**PA14_13420 – Inhibitor of vertebrate lysozyme, Pseudomonas aeruginosa [A0A0H2ZEB9]**

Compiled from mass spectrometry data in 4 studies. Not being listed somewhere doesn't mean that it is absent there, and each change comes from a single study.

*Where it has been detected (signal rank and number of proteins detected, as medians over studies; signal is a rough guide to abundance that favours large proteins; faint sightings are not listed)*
- pellicle biofilm	no. 1200 of 1800 (1 study)
- cultured cells	no. 1700 of 2700 (4 studies, 1300 to 2000)

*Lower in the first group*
- 24 h carbon starvation (after nitrogen starvation) vs 48 h nitrogen starvation, in Pseudomonas aeruginosa UCBPP-PA14 cells in MOPS minimal medium: 1.7× (n=4)
- nutrient-replete growth vs 48 h nitrogen starvation, in Pseudomonas aeruginosa UCBPP-PA14 cells in MOPS minimal medium: 1.6× (n=4)